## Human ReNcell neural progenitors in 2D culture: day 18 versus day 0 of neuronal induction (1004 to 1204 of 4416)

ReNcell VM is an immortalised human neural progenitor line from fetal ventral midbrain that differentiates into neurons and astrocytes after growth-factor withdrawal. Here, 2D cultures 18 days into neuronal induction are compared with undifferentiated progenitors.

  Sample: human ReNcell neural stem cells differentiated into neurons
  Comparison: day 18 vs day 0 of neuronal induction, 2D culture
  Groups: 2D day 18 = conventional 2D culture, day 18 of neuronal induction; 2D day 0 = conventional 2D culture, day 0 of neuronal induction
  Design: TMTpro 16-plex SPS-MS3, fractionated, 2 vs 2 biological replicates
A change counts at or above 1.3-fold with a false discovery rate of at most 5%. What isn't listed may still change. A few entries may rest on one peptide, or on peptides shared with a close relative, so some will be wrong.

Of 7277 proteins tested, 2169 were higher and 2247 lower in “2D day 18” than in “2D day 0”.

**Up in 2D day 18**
SEPTIN11: 2.6-fold, 2/2 agree, q=0.0007; NRCAM: 2.6-fold, 2/2 agree, q=0.001; PLA2G15: 2.6-fold, 2/2 agree, q=0.003; WWOX: 2.6-fold, 2/2 agree, q=0.001; SRGAP1: 2.6-fold, 2/2 agree, q=0.001; HS3ST3B1: 2.6-fold, 2/2 agree, q=0.002; MREG: 2.6-fold, 2/2 agree, q=0.004; HIBADH: 2.6-fold, 2/2 agree, q=0.003; STIM1: 2.6-fold, 2/2 agree, q=0.001; P2RX4: 2.6-fold, 2/2 agree, q=0.005; MVP: 2.6-fold, 2/2 agree, q=0.0008; CPVL: 2.6-fold, 2/2 agree, q=0.003; IDH1: 2.6-fold, 2/2 agree, q=0.0007; NLGN2: 2.6-fold, 2/2 agree, q=0.002; PTPRE: 2.6-fold, 2/2 agree, q=0.002; PCDH9: 2.6-fold, 2/2 agree, q=0.002; BCKDHB: 2.6-fold, 2/2 agree, q=0.002; OSBPL7: 2.6-fold, 2/2 agree, q=0.002; PTPRA: 2.6-fold, 2/2 agree, q=0.002; MANSC1: 2.6-fold, 2/2 agree, q=0.005; MAPK11: 2.6-fold, 2/2 agree, q=0.001; GSTM4: 2.6-fold, 2/2 agree, q=0.001; NMRK1: 2.6-fold, 2/2 agree, q=0.003; RND2: 2.6-fold, 2/2 agree, q=0.002; KHK: 2.6-fold, 2/2 agree, q=0.002; FCSK: 2.6-fold, 2/2 agree, q=0.001; ARL8A: 2.6-fold, 2/2 agree, q=0.003; OXR1: 2.6-fold, 2/2 agree, q=0.0008.
ACADS: 2.6-fold, 2/2 agree, q=0.0009; HLA-C: 2.6-fold, 2/2 agree, q=0.001; PEX10: 2.6-fold, 2/2 agree, q=0.001; NIPSNAP2: 2.6-fold, 2/2 agree, q=0.001; RELB: 2.6-fold, 2/2 agree, q=0.006; MFSD3: 2.5-fold, 2/2 agree, q=0.003; SARAF: 2.5-fold, 2/2 agree, q=0.003; TLR3: 2.5-fold, 2/2 agree, q=0.003; EEPD1: 2.5-fold, 2/2 agree, q=0.002; BRSK2: 2.5-fold, 2/2 agree, q=0.004; TK2: 2.5-fold, 2/2 agree, q=0.004; STX12: 2.5-fold, 2/2 agree, q=0.0008; CHKB: 2.5-fold, 2/2 agree, q=0.001; GNG10: 2.5-fold, 2/2 agree, q=0.006; PTGDS: 2.5-fold, 2/2 agree, q=0.003; ARMC3: 2.5-fold, 2/2 agree, q=0.002; PMVK: 2.5-fold, 2/2 agree, q=0.001; HS6ST1: 2.5-fold, 2/2 agree, q=0.002; RMDN3: 2.5-fold, 2/2 agree, q=0.003; PNPLA8: 2.5-fold, 2/2 agree, q=0.002; SYNJ1: 2.5-fold, 2/2 agree, q=0.002; TBC1D32: 2.5-fold, 2/2 agree, q=0.002; SRGAP3: 2.5-fold, 2/2 agree, q=0.001; SLC12A9: 2.5-fold, 2/2 agree, q=0.001; MAN2B1: 2.5-fold, 2/2 agree, q=0.001; WDFY3: 2.5-fold, 2/2 agree, q=0.001; PDZD8: 2.5-fold, 2/2 agree, q=0.001; CRPPA: 2.5-fold, 2/2 agree, q=0.0008.
SELENBP1: 2.5-fold, 2/2 agree, q=0.001; ENTPD5: 2.5-fold, 2/2 agree, q=0.001; HECTD4: 2.5-fold, 2/2 agree, q=0.002; TPPP3: 2.5-fold, 2/2 agree, q=0.01; ACOX3: 2.5-fold, 2/2 agree, q=0.0008; WBP2: 2.5-fold, 2/2 agree, q=0.0008; SORBS1: 2.5-fold, 2/2 agree, q=0.001; DHRS7B: 2.5-fold, 2/2 agree, q=0.002; HINT3: 2.5-fold, 2/2 agree, q=0.01; HSPA2: 2.5-fold, 2/2 agree, q=0.002; CPT2: 2.5-fold, 2/2 agree, q=0.001; ADD1: 2.5-fold, 2/2 agree, q=0.003; TAGLN3: 2.5-fold, 2/2 agree, q=0.004; OPLAH: 2.5-fold, 2/2 agree, q=0.0008; NAXE: 2.5-fold, 2/2 agree, q=0.0009; DHTKD1: 2.5-fold, 2/2 agree, q=0.001; MOXD1: 2.5-fold, 2/2 agree, q=0.003; CA14: 2.5-fold, 2/2 agree, q=0.002; CBR1: 2.5-fold, 2/2 agree, q=0.001; C18orf32: 2.5-fold, 2/2 agree, q=0.002; WIPI1: 2.5-fold, 2/2 agree, q=0.001; CYB5R3: 2.5-fold, 2/2 agree, q=0.002; GPR39: 2.4-fold, 2/2 agree, q=0.003; CTSL: 2.4-fold, 2/2 agree, q=0.002; BMPR1B: 2.4-fold, 2/2 agree, q=0.006; TMTC4: 2.4-fold, 2/2 agree, q=0.003; ADGRB1: 2.4-fold, 2/2 agree, q=0.0009; ZFP36L1: 2.4-fold, 2/2 agree, q=0.005.
PLBD2: 2.4-fold, 2/2 agree, q=0.0009; SYT1: 2.4-fold, 2/2 agree, q=0.001; MRC2: 2.4-fold, 2/2 agree, q=0.002; LAMP1: 2.4-fold, 2/2 agree, q=0.001; PHKA2: 2.4-fold, 2/2 agree, q=0.001; SLC39A11: 2.4-fold, 2/2 agree, q=0.003; HSPA12A: 2.4-fold, 2/2 agree, q=0.001; CLIP2: 2.4-fold, 2/2 agree, q=0.001; SYTL2: 2.4-fold, 2/2 agree, q=0.003; DMAC2L: 2.4-fold, 2/2 agree, q=0.0009; ARSB: 2.4-fold, 2/2 agree, q=0.002; CCDC127: 2.4-fold, 2/2 agree, q=0.003; TOM1L2: 2.4-fold, 2/2 agree, q=0.001; UAP1L1: 2.4-fold, 2/2 agree, q=0.002; FAH: 2.4-fold, 2/2 agree, q=0.002; APOOL: 2.4-fold, 2/2 agree, q=0.004.

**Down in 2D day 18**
CENPN: 2.2-fold, 2/2 agree, q=0.001; INTS9: 2.2-fold, 2/2 agree, q=0.001; DHX37: 2.2-fold, 2/2 agree, q=0.001; RFC4: 2.2-fold, 2/2 agree, q=0.0009; AQR: 2.2-fold, 2/2 agree, q=0.002; DDI2: 2.2-fold, 2/2 agree, q=0.0009; CLP1: 2.2-fold, 2/2 agree, q=0.001; TRDMT1: 2.2-fold, 2/2 agree, q=0.002; ZC3H11A: 2.2-fold, 2/2 agree, q=0.003; RCL1: 2.2-fold, 2/2 agree, q=0.001; DHX33: 2.2-fold, 2/2 agree, q=0.002; CDK8: 2.2-fold, 2/2 agree, q=0.0009; TWSG1: 2.2-fold, 2/2 agree, q=0.003; YBX1: 2.2-fold, 2/2 agree, q=0.001; DDX56: 2.2-fold, 2/2 agree, q=0.001; FADS1: 2.2-fold, 2/2 agree, q=0.004; PUS10: 2.2-fold, 2/2 agree, q=0.003; WDR75: 2.2-fold, 2/2 agree, q=0.001; EIF4B: 2.2-fold, 2/2 agree, q=0.001; SSBP3: 2.2-fold, 2/2 agree, q=0.003; SMARCD2: 2.2-fold, 2/2 agree, q=0.002; DDX49: 2.2-fold, 2/2 agree, q=0.002.
DDX5: 2.2-fold, 2/2 agree, q=0.001; HEATR1: 2.2-fold, 2/2 agree, q=0.0009; LIG4: 2.2-fold, 2/2 agree, q=0.002; TTI1: 2.2-fold, 2/2 agree, q=0.002; TFRC: 2.2-fold, 2/2 agree, q=0.002; UTP6: 2.2-fold, 2/2 agree, q=0.002; NUP50: 2.2-fold, 2/2 agree, q=0.002; PPP1R10: 2.2-fold, 2/2 agree, q=0.02; HAUS7: 2.2-fold, 2/2 agree, q=0.02; FBXL12: 2.2-fold, 2/2 agree, q=0.005; ESS2: 2.2-fold, 2/2 agree, q=0.001; TIMM8B: 2.2-fold, 2/2 agree, q=0.002; GRSF1: 2.2-fold, 2/2 agree, q=0.002; RPL7L1: 2.2-fold, 2/2 agree, q=0.001; ITGA2: 2.2-fold, 2/2 agree, q=0.006; MGAT1: 2.2-fold, 2/2 agree, q=0.002; PRRC2A: 2.2-fold, 2/2 agree, q=0.001; CTDSPL2: 2.2-fold, 2/2 agree, q=0.002; EIF1AD: 2.2-fold, 2/2 agree, q=0.003; EHMT2: 2.2-fold, 2/2 agree, q=0.005; POP1: 2.2-fold, 2/2 agree, q=0.003; CEBPZ: 2.2-fold, 2/2 agree, q=0.001.
WDR3: 2.2-fold, 2/2 agree, q=0.0009; CCDC86: 2.1-fold, 2/2 agree, q=0.01; GNE: 2.1-fold, 2/2 agree, q=0.002; CDK2AP1: 2.1-fold, 2/2 agree, q=0.002; PCID2: 2.1-fold, 2/2 agree, q=0.001; UTP15: 2.1-fold, 2/2 agree, q=0.001; EHD4: 2.1-fold, 2/2 agree, q=0.001; CLNS1A: 2.1-fold, 2/2 agree, q=0.005; ZNF644: 2.1-fold, 2/2 agree, q=0.002; PHC2: 2.1-fold, 2/2 agree, q=0.008; GTF2A2: 2.1-fold, 2/2 agree, q=0.002; POLR1A: 2.1-fold, 2/2 agree, q=0.001; RRS1: 2.1-fold, 2/2 agree, q=0.001; CNTROB: 2.1-fold, 2/2 agree, q=0.01; DDX10: 2.1-fold, 2/2 agree, q=0.002; TPD52: 2.1-fold, 2/2 agree, q=0.001; POLR2D: 2.1-fold, 2/2 agree, q=0.001; LUC7L: 2.1-fold, 2/2 agree, q=0.002; RPS15: 2.1-fold, 2/2 agree, q=0.001; RBFA: 2.1-fold, 2/2 agree, q=0.004; PWP2: 2.1-fold, 2/2 agree, q=0.001; GTF2E2: 2.1-fold, 2/2 agree, q=0.001.
ECT2: 2.1-fold, 2/2 agree, q=0.002; PRMT1: 2.1-fold, 2/2 agree, q=0.001; MLH1: 2.1-fold, 2/2 agree, q=0.001; BRD4: 2.1-fold, 2/2 agree, q=0.001; PPAN: 2.1-fold, 2/2 agree, q=0.001; ZNF598: 2.1-fold, 2/2 agree, q=0.002; RERE: 2.1-fold, 2/2 agree, q=0.005; BUD13: 2.1-fold, 2/2 agree, q=0.004; PTPN14: 2.1-fold, 2/2 agree, q=0.007; LRWD1: 2.1-fold, 2/2 agree, q=0.0009; REXO4: 2.1-fold, 2/2 agree, q=0.001; SAP130: 2.1-fold, 2/2 agree, q=0.008; SENP6: 2.1-fold, 2/2 agree, q=0.001; UHRF2: 2.1-fold, 2/2 agree, q=0.001; MTA2: 2.1-fold, 2/2 agree, q=0.001; G3BP1: 2.1-fold, 2/2 agree, q=0.001; RPP25L: 2.1-fold, 2/2 agree, q=0.001; UAP1: 2.1-fold, 2/2 agree, q=0.001; L3MBTL2: 2.1-fold, 2/2 agree, q=0.002; RPF1: 2.1-fold, 2/2 agree, q=0.001; IQGAP3: 2.1-fold, 2/2 agree, q=0.002; MBD2: 2.1-fold, 2/2 agree, q=0.002.
KNOP1: 2.1-fold, 2/2 agree, q=0.001; DCAF13: 2.1-fold, 2/2 agree, q=0.001; ISY1: 2.1-fold, 2/2 agree, q=0.001; GTF3C2: 2.1-fold, 2/2 agree, q=0.003; HEXIM1: 2.1-fold, 2/2 agree, q=0.001; ASNS: 2.1-fold, 2/2 agree, q=0.001; KMT2A: 2.1-fold, 2/2 agree, q=0.002; ELAC2: 2.1-fold, 2/2 agree, q=0.001; MEPCE: 2.1-fold, 2/2 agree, q=0.001; RFC1: 2.1-fold, 2/2 agree, q=0.002; PRPF4: 2.1-fold, 2/2 agree, q=0.003; IDE: 2.1-fold, 2/2 agree, q=0.001; DDX52: 2.1-fold, 2/2 agree, q=0.002.